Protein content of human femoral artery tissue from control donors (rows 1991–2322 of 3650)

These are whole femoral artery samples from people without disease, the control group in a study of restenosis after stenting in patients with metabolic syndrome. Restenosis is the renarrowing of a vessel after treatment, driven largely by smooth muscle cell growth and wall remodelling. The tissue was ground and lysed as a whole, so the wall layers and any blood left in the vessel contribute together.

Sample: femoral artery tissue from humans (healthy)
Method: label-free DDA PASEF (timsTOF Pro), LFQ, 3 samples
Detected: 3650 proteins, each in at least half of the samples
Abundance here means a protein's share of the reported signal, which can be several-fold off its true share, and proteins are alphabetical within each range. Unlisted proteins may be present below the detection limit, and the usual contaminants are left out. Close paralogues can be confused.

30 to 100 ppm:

| Symbol | Name |
| --- | --- |
| ABCE1 | ATP-binding cassette sub-family E member 1 |
| ABCF1 | ATP-binding cassette sub-family F member 1 |
| ACTR10 | Actin-related protein 10 |
| ADRM1 | Proteasomal ubiquitin receptor ADRM1 |
| ADSS1 | Adenylosuccinate synthetase isozyme 1 |
| AGFG1 | Arf-GAP domain and FG repeat-containing protein 1 |
| AIDA | Axin interactor, dorsalization-associated protein |
| AIF1 | Allograft inflammatory factor 1 |
| ALDH16A1 | Aldehyde dehydrogenase family 16 member A1 |
| ANO10 | Anoctamin-10 |
| ANTXR1 | Anthrax toxin receptor 1 |
| ANXA3 | Annexin A3 |
| AOX1 | Aldehyde oxidase |
| AP3M1 | AP-3 complex subunit mu-1 |
| ARHGAP17 | Rho GTPase-activating protein 17 |
| ARIH1 | E3 ubiquitin-protein ligase ARIH1 |
| ARL1 | ADP-ribosylation factor-like protein 1 |
| ASMTL | Probable bifunctional dTTP/UTP pyrophosphatase/methyltransferase protein |
| ATP6V0A1 | V-type proton ATPase 116 kDa subunit a 1 |
| ATXN10 | Ataxin-10 |
| BTD | Biotinidase |
| BUB3 | Mitotic checkpoint protein BUB3 |
| BZW1 | eIF5-mimic protein 2 |
| C11orf68 | UPF0696 protein C11orf68 |
| CACYBP | Calcyclin-binding protein |
| CCAR2 | Cell cycle and apoptosis regulator protein 2 |
| CCDC50 | Coiled-coil domain-containing protein 50 |
| CD200 | OX-2 membrane glycoprotein |
| CD82 | CD82 antigen |
| CDH11 | Cadherin-11 |
| CHMP4A | Charged multivesicular body protein 4a |
| CLASP2 | CLIP-associating protein 2 |
| CLEC11A | C-type lectin domain family 11 member A |
| CLINT1 | Clathrin interactor 1 |
| CMAS | N-acylneuraminate cytidylyltransferase |
| COPS8 | COP9 signalosome complex subunit 8 |
| COPZ2 | Coatomer subunit zeta-2 |
| CSDE1 | Cold shock domain-containing protein E1 |
| CSNK2A1/CSNK2A3 | Casein kinase II subunit alpha |
| CUL2 | Cullin-2 |
| CYP20A1 | Cytochrome P450 20A1 |
| DCTN6 | Dynactin subunit 6 |
| DIAPH1 | Protein diaphanous homolog 1 |
| DNAJA1 | DnaJ homolog subfamily A member 1 |
| DNPH1 | 5-hydroxymethyl-dUMP N-hydrolase |
| EIF3E | Eukaryotic translation initiation factor 3 subunit E |
| ELMO2 | Engulfment and cell motility protein 2 |
| ENPP1 | Ectonucleotide pyrophosphatase/phosphodiesterase family member 1 |
| ESAM | Endothelial cell-selective adhesion molecule |
| EXOC7 | Exocyst complex component 7 |
| F11 | Coagulation factor XI |
| FAM98B | Protein FAM98B |
| FN3K | Fructosamine-3-kinase |
| FOLR2 | Folate receptor beta |
| FUBP3 | Far upstream element-binding protein 3 |
| FXR1 | RNA-binding protein FXR1 |
| GAMT | Guanidinoacetate N-methyltransferase |
| GCDH | Glutaryl-CoA dehydrogenase, mitochondrial |
| GCLC | Glutamate--cysteine ligase catalytic subunit |
| GIPC1 | PDZ domain-containing protein GIPC1 |
| GIT2 | ARF GTPase-activating protein GIT2 |
| GLUL | Glutamine synthetase |
| GNS | N-acetylglucosamine-6-sulfatase |
| GSK3A | Glycogen synthase kinase-3 alpha |
| GSPT1 | Eukaryotic peptide chain release factor GTP-binding subunit ERF3A |
| HDHD5 | Haloacid dehalogenase-like hydrolase domain-containing 5 |
| HIGD1A/HIGD1C | HIG1 domain family member 1A, mitochondrial |
| HM13 | Signal peptide peptidase |
| HNRNPUL1 | Heterogeneous nuclear ribonucleoprotein U-like protein 1 |
| HYI | Putative hydroxypyruvate isomerase |
| IDH3B | Isocitrate dehydrogenase [NAD] subunit beta, mitochondrial |
| IFIT5 | Interferon-induced protein with tetratricopeptide repeats 5 |
| IGFBP3 | Insulin-like growth factor-binding protein 3 |
| IGKV1-16 | Immunoglobulin kappa variable 1-16 |
| IGKV6D-21 | Immunoglobulin kappa variable 6D-21 |
| IRGQ | Immunity-related GTPase family Q protein |
| ISLR | Immunoglobulin superfamily containing leucine-rich repeat protein |
| ITGAM | Integrin alpha-M |
| KGD4 | Alpha-ketoglutarate dehydrogenase component 4 |
| LAMTOR1 | Ragulator complex protein LAMTOR1 |
| LANCL2 | LanC-like protein 2 |
| LARS1 | Leucine--tRNA ligase, cytoplasmic |
| LCN2 | Neutrophil gelatinase-associated lipocalin |
| LIMD1 | LIM domain-containing protein 1 |
| LRPPRC | Leucine-rich PPR motif-containing protein, mitochondrial |
| LRRC17 | Leucine-rich repeat-containing protein 17 |
| LSM4 | U6 snRNA-associated Sm-like protein LSm4 |
| LSM8 | U6 snRNA-associated Sm-like protein LSm8 |
| LUC7L2 | Putative RNA-binding protein Luc7-like 2 |
| LYPLA2 | Acyl-protein thioesterase 2 |
| LYPLAL1 | Lysophospholipase-like protein 1 |
| MAP2K1 | Dual specificity mitogen-activated protein kinase kinase 1 |
| MATN2 | Matrilin-2 |
| ME1 | NADP-dependent malic enzyme |
| MESD | LRP chaperone MESD |
| METAP1 | Methionine aminopeptidase 1 |
| MGAT1 | Alpha-1,3-mannosyl-glycoprotein 2-beta-N-acetylglucosaminyltransferase |
| MIA3 | Transport and Golgi organization protein 1 homolog |
| MTCH1 | Mitochondrial carrier homolog 1 |
| NCK1 | SH2/SH3 adapter protein NCK1 |
| NDUFA2 | NADH dehydrogenase [ubiquinone] 1 alpha subcomplex subunit 2 |
| NDUFAF4 | NADH dehydrogenase [ubiquinone] 1 alpha subcomplex assembly factor 4 |
| NDUFB3 | NADH dehydrogenase [ubiquinone] 1 beta subcomplex subunit 3 |
| NLN | Neurolysin, mitochondrial |
| NPEPL1 | Probable aminopeptidase NPEPL1 |
| NPLOC4 | Nuclear protein localization protein 4 homolog |
| NPNT | Nephronectin |
| NRBP1 | Nuclear receptor-binding protein |
| NUCB2 | Nucleobindin-2 |
| NUDT21 | Cleavage and polyadenylation specificity factor subunit 5 |
| NUDT5 | ADP-sugar pyrophosphatase |
| NUMA1 | Nuclear mitotic apparatus protein 1 |
| OAT | Ornithine aminotransferase, mitochondrial |
| ODR4 | Protein odr-4 homolog |
| OSBP | Oxysterol-binding protein 1 |
| OSBPL9 | Oxysterol-binding protein-related protein 9 |
| PDGFRB | Platelet-derived growth factor receptor beta |
| PFDN1 | Prefoldin subunit 1 |
| PHKB | Phosphorylase b kinase regulatory subunit beta |
| PLPP1 | Phospholipid phosphatase 1 |
| PLVAP | Plasmalemma vesicle-associated protein |
| PML | Protein PML |
| PON2 | Serum paraoxonase/arylesterase 2 |
| PPIL1 | Peptidyl-prolyl cis-trans isomerase-like 1 |
| PPP3R1 | Calcineurin subunit B type 1 |
| PRG4 | Proteoglycan 4 |
| PRKAB1 | 5'-AMP-activated protein kinase subunit beta-1 |
| PRRC1 | Protein PRRC1 |
| PRUNE2 | Protein prune homolog 2 |
| PSMB10 | Proteasome subunit beta type-10 |
| PTX3 | Pentraxin-related protein PTX3 |
| PURB | Transcriptional regulator protein Pur-beta |
| RAB13 | Ras-related protein Rab-13 |
| RAB4A | Ras-related protein Rab-4A |
| RAD21 | Double-strand-break repair protein rad21 homolog |
| RAI14 | Ankycorbin |
| RBM39 | RNA-binding protein 39 |
| RBM8A | RNA-binding protein 8A |
| RCN2 | Reticulocalbin-2 |
| REXO2 | Oligoribonuclease, mitochondrial |
| RHEB | GTP-binding protein Rheb |
| RPA3 | Replication protein A 14 kDa subunit |
| RPL35 | Large ribosomal subunit protein uL29 |
| RPS15 | Small ribosomal subunit protein uS19 |
| RPS23 | Small ribosomal subunit protein uS12 |
| RPS6KA3 | Ribosomal protein S6 kinase alpha-3 |
| RRAGC/RRAGD | Ras-related GTP-binding protein C |
| RUVBL2 | RuvB-like 2 |
| SCFD1 | Sec1 family domain-containing protein 1 |
| SDHC | Succinate dehydrogenase cytochrome b560 subunit, mitochondrial |
| SEC11A | Signal peptidase complex catalytic subunit SEC11A |
| SEC24D | Protein transport protein Sec24D |
| SEC61G | Protein transport protein Sec61 subunit gamma |
| SELENOM | Selenoprotein M |
| SF3B2 | Splicing factor 3B subunit 2 |
| SFRP1 | Secreted frizzled-related protein 1 |
| SKIC8 | Superkiller complex protein 8 |
| SLC27A3 | Long-chain fatty acid transport protein 3 |
| SLC2A1 | Solute carrier family 2, facilitated glucose transporter member 1 |
| SLK | STE20-like serine/threonine-protein kinase |
| SMC3 | Structural maintenance of chromosomes protein 3 |
| SNRPC | U1 small nuclear ribonucleoprotein C |
| SNU13 | NHP2-like protein 1 |
| SORT1 | Sortilin |
| SRC | Proto-oncogene tyrosine-protein kinase Src |
| STAB1 | Stabilin-1 |
| STAT6 | Signal transducer and activator of transcription 6 |
| STRN3 | Striatin-3 |
| STT3B | Dolichyl-diphosphooligosaccharide--protein glycosyltransferase subunit STT3B |
| STXBP3 | Syntaxin-binding protein 3 |
| SULF1 | Extracellular sulfatase Sulf-1 |
| SUN1 | SUN domain-containing protein 1 |
| SWAP70 | Switch-associated protein 70 |
| TANGO2 | Transport and Golgi organization protein 2 homolog |
| TCEA1 | Transcription elongation factor A protein 1 |
| TECR | Very-long-chain enoyl-CoA reductase |
| THBS4 | Thrombospondin-4 |
| THOP1 | Thimet oligopeptidase |
| THSD4 | Thrombospondin type-1 domain-containing protein 4 |
| THYN1 | Thymocyte nuclear protein 1 |
| TM7SF2 | Delta(14)-sterol reductase TM7SF2 |
| TMX3 | Protein disulfide-isomerase TMX3 |
| TOM1 | Target of Myb1 membrane trafficking protein |
| TRIM47 | E3 ubiquitin-protein ligase TRIM47 |
| TRIP10 | Cdc42-interacting protein 4 |
| TSNAX | Translin-associated protein X |
| TSR2 | Pre-rRNA-processing protein TSR2 homolog |
| TSTD1 | Thiosulfate:glutathione sulfurtransferase |
| TUBB3 | Tubulin beta-3 chain |
| TXNDC12 | Thioredoxin domain-containing protein 12 |
| U2AF1 | Splicing factor U2AF 35 kDa subunit |
| UBA3 | NEDD8-activating enzyme E1 catalytic subunit |
| UBL5 | Ubiquitin-like protein 5 |
| UBQLN2 | Ubiquilin-2 |
| UFC1 | Ubiquitin-fold modifier-conjugating enzyme 1 |
| VPS26C | Vacuolar protein sorting-associated protein 26C |
| WASL | Actin nucleation-promoting factor WASL |

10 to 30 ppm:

| Symbol | Protein |
| --- | --- |
| ABCA8 | ABC-type organic anion transporter ABCA8 |
| ACYP1 | Acylphosphatase-1 |
| ADAM10 | Disintegrin and metalloproteinase domain-containing protein 10 |
| ADK | Adenosine kinase |
| ADPRS | ADP-ribosylhydrolase ARH3 |
| AGK | Acylglycerol kinase, mitochondrial |
| ANKFY1 | Rabankyrin-5 |
| ANTXR2 | Anthrax toxin receptor 2 |
| AP1G1 | AP-1 complex subunit gamma-1 |
| AP1M1 | AP-1 complex subunit mu-1 |
| ARFIP1 | Arfaptin-1 |
| ARHGEF17 | Rho guanine nucleotide exchange factor 17 |
| ATP6V0D1 | V-type proton ATPase subunit d 1 |
| ATRN | Attractin |
| BCAT2 | Branched-chain-amino-acid aminotransferase, mitochondrial |
| BIN1 | Myc box-dependent-interacting protein 1 |
| CAPRIN1 | Caprin-1 |
| CBX1 | Chromobox protein homolog 1 |
| CDK4 | Cyclin-dependent kinase 4 |
| CFHR2 | Complement factor H-related protein 2 |
| CHMP1A | Charged multivesicular body protein 1a |
| CHMP2A | Charged multivesicular body protein 2a |
| CHMP6 | Charged multivesicular body protein 6 |
| CLPTM1 | Putative lipid scramblase CLPTM1 |
| COL16A1 | Collagen alpha-1(XVI) chain |
| COLGALT1 | Procollagen galactosyltransferase 1 |
| COMMD9 | COMM domain-containing protein 9 |
| CSNK2B | Casein kinase II subunit beta |
| CTSA | Lysosomal protective protein |
| CTSL | Procathepsin L |
| CYFIP2 | Cytoplasmic FMR1-interacting protein 2 |
| DBT | Lipoamide acyltransferase component of branched-chain alpha-keto acid dehydrogenase complex, mitochondrial |
| DERA | Deoxyribose-phosphate aldolase |
| DFFA | DNA fragmentation factor subunit alpha |
| DNAJB1 | DnaJ homolog subfamily B member 1 |
| DNAJC8 | DnaJ homolog subfamily C member 8 |
| EIF2A | Eukaryotic translation initiation factor 2A |
| EPB41L3 | Band 4.1-like protein 3 |
| ETHE1 | Persulfide dioxygenase ETHE1, mitochondrial |
| FAM3C | Protein FAM3C |
| FBP1 | Fructose-1,6-bisphosphatase 1 |
| FKBP7 | Peptidyl-prolyl cis-trans isomerase FKBP7 |
| FNTB | Protein farnesyltransferase subunit beta |
| GART | Trifunctional purine biosynthetic protein adenosine-3 |
| GLB1 | Beta-galactosidase |
| GMPPB | Mannose-1-phosphate guanylyltransferase catalytic subunit beta |
| GUK1 | Guanylate kinase |
| H1-10 | Histone H1.10 |
| HLA-DPA1 | HLA class II histocompatibility antigen, DP alpha 1 chain |
| HMGCL | Hydroxymethylglutaryl-CoA lyase, mitochondrial |
| HSPA12B | Heat shock 70 kDa protein 12B |
| IARS1 | Isoleucine--tRNA ligase, cytoplasmic |
| IGKV1-27 | Immunoglobulin kappa variable 1-27 |
| ILVBL | 2-hydroxyacyl-CoA lyase 2 |
| INPP5A | Inositol polyphosphate-5-phosphatase A |
| IVD | Isovaleryl-CoA dehydrogenase, mitochondrial |
| KANK1 | KN motif and ankyrin repeat domain-containing protein 1 |
| LIMA1 | LIM domain and actin-binding protein 1 |
| LIN7C | Protein lin-7 homolog C |
| LIPA | Lysosomal acid lipase/cholesteryl ester hydrolase |
| LRRFIP2 | Leucine-rich repeat flightless-interacting protein 2 |
| LSM1 | U6 snRNA-associated Sm-like protein LSm1 |
| LSP1 | Lymphocyte-specific protein 1 |
| MACROD1 | ADP-ribose glycohydrolase MACROD1 |
| MACROH2A2 | Core histone macro-H2A.2 |
| MAGOH/MAGOHB | Protein mago nashi homolog |
| MAGT1 | Dolichyl-diphosphooligosaccharide--protein glycosyltransferase subunit MAGT1 |
| MAN1A1 | Mannosyl-oligosaccharide 1,2-alpha-mannosidase IA |
| MBOAT7 | Membrane-bound acylglycerophosphatidylinositol O-acyltransferase MBOAT7 |
| MMUT | Methylmalonyl-CoA mutase, mitochondrial |
| MOB4 | MOB-like protein phocein |
| MSRA | Mitochondrial peptide methionine sulfoxide reductase |
| MTR | Methionine synthase |
| NAGA | Alpha-N-acetylgalactosaminidase |
| NDUFA10 | NADH dehydrogenase [ubiquinone] 1 alpha subcomplex subunit 10, mitochondrial |
| NDUFA11 | NADH dehydrogenase [ubiquinone] 1 alpha subcomplex subunit 11 |
| NDUFS6 | NADH dehydrogenase [ubiquinone] iron-sulfur protein 6, mitochondrial |
| NFKB1 | Nuclear factor NF-kappa-B p105 subunit |
| NUDCD2 | NudC domain-containing protein 2 |
| OMD | Osteomodulin |
| PCCB | Propionyl-CoA carboxylase beta chain, mitochondrial |
| PCNA | Proliferating cell nuclear antigen |
| PCYT1A/PCYT1B | Choline-phosphate cytidylyltransferase A |
| PDHX | Pyruvate dehydrogenase protein X component, mitochondrial |
| PDPR | Pyruvate dehydrogenase phosphatase regulatory subunit, mitochondrial |
| PIR | Pirin |
| PLAA | Phospholipase A-2-activating protein |
| PMVK | Phosphomevalonate kinase |
| POR | NADPH--cytochrome P450 reductase |
| PPM1A | Protein phosphatase 1A |
| PRCP | Lysosomal Pro-X carboxypeptidase |
| PRKAR2B | cAMP-dependent protein kinase type II-beta regulatory subunit |
| PRPF19 | Pre-mRNA-processing factor 19 |
| PRPH | Peripherin |
| PTPN23 | Tyrosine-protein phosphatase non-receptor type 23 |
| RAP2C | Ras-related protein Rap-2c |
| RDH11 | Retinol dehydrogenase 11 |
| RIC8A | Chaperone Ric-8A |
| RIDA | 2-iminobutanoate/2-iminopropanoate deaminase |
| RPA1 | Replication protein A 70 kDa DNA-binding subunit |
| RUFY1 | RUN and FYVE domain-containing protein 1 |
| SAFB | Scaffold attachment factor B1 |
| SCAMP3 | Secretory carrier-associated membrane protein 3 |
| SEPTIN5 | Septin-5 |
| SF3A1 | Splicing factor 3A subunit 1 |
| SF3A3 | Splicing factor 3A subunit 3 |
| SF3B1 | Splicing factor 3B subunit 1 |
| SF3B3 | Splicing factor 3B subunit 3 |
| SF3B5 | Splicing factor 3B subunit 5 |
| SF3B6 | Splicing factor 3B subunit 6 |
| SLC3A2 | Amino acid transporter heavy chain SLC3A2 |
| SMARCC2 | SWI/SNF complex subunit SMARCC2 |
| SNCA | Alpha-synuclein |
| SNRNP200 | U5 small nuclear ribonucleoprotein 200 kDa helicase |
| SNRPD1 | Small nuclear ribonucleoprotein Sm D1 |
| SPAG9 | C-Jun-amino-terminal kinase-interacting protein 4 |
| SRP68 | Signal recognition particle subunit SRP68 |
| SRPRB | Signal recognition particle receptor subunit beta |
| STUB1 | E3 ubiquitin-protein ligase CHIP |
| SULT1A4/SULT1A3 | Sulfotransferase 1A4 |
| TBC1D9B | TBC1 domain family member 9B |
| TCERG1 | Transcription elongation regulator 1 |
| TNFAIP8L3 | Tumor necrosis factor alpha-induced protein 8-like protein 3 |
| TNFRSF11B | Tumor necrosis factor receptor superfamily member 11B |
| TNS3 | Tensin-3 |
| TOM1L2 | TOM1-like protein 2 |
| TPPP3 | Tubulin polymerization-promoting protein family member 3 |
| TRAP1 | Heat shock protein 75 kDa, mitochondrial |
| TRAPPC11 | Trafficking protein particle complex subunit 11 |
| TTC1 | Tetratricopeptide repeat protein 1 |
| UBE2Z | Ubiquitin-conjugating enzyme E2 Z |
| UQCRH | Cytochrome b-c1 complex subunit 6, mitochondrial |
| VSIG4 | V-set and immunoglobulin domain-containing protein 4 |
| WDR44 | WD repeat-containing protein 44 |
| ZFYVE21 | Zinc finger FYVE domain-containing protein 21 |